Rattus norvegicus N4bp2l2 (NEDD4-binding protein 2-like 2)

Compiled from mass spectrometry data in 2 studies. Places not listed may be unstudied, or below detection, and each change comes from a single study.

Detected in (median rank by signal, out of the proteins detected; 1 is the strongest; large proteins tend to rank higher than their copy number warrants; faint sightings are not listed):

* liver  rank 2700 of 4100 (1 study)
* INS-1E cells  rank 6700 of 10000 (1 study)

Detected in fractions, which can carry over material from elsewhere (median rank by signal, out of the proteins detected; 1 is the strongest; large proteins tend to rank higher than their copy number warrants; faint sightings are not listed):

* INS-1E cells, nucleus  rank 2100 of 9300 (1 study)

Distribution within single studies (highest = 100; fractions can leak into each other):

* fractions of INS-1E cells: nucleus 100, whole 8, membranes 2

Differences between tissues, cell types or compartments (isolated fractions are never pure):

* nucleus vs total lysate — Rattus norvegicus INS-1E cells — 12x higher (n=3)